Title: Neurospora crassa NCU00209 (Nuclear pore complex protein An-Nup82) [Q7RXL7]

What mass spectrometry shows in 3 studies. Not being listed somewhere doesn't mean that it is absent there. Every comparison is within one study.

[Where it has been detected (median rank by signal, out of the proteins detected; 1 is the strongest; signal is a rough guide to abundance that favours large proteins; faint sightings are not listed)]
conidia	no. 440 of 3600 (1 study)
mycelium	no. 950 of 3600 (1 study)
cultured cells	no. 1300 of 3200 (2 studies, 1200 to 1400)